Gallus gallus UFSP2, Ufm1-specific protease 2

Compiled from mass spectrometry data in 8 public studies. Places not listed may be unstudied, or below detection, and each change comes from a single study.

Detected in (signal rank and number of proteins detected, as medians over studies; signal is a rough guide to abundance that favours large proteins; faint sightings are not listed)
DT40 cells  no. 1800 of 5100 (2 studies, 1600 to 2000)
bursa of Fabricius (Gallus gallus with Reticuloendotheliosis virus)  no. 2500 of 5600 (1 study)
brain  no. 2700 of 6300 (1 study)
DF-1 cells  no. 1900 of 2800 (1 study)
DF-1 cells (Gallus gallus with Infectious bursal disease virus)  no. 2000 of 2900 (1 study)
chondrogenic micromass culture  no. 3000 of 5900 (1 study)
liver  no. 3100 of 5300 (1 study)

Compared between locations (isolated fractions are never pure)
Gallus gallus embryo cells; migrasomes (collagen) vs cell body: 1.3-fold higher (n=3)